== APEH – Acylamino-acid-releasing enzyme, Oryctolagus cuniculus ==

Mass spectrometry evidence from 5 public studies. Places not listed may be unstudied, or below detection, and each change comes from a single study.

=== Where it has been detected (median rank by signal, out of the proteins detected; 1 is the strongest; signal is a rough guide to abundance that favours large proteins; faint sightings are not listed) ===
heart left ventricle	no. 550 of 4300 (1 study)
liver (Oryctolagus cuniculus with Rabbit haemorrhagic disease virus)	no. 360 of 1200 (1 study)
liver	no. 540 of 800 (3 studies, 410 to 560)

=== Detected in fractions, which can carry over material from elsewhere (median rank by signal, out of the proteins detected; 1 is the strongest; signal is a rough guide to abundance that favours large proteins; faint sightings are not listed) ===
brain, extracellular vesicles	no. 330 of 1600 (1 study)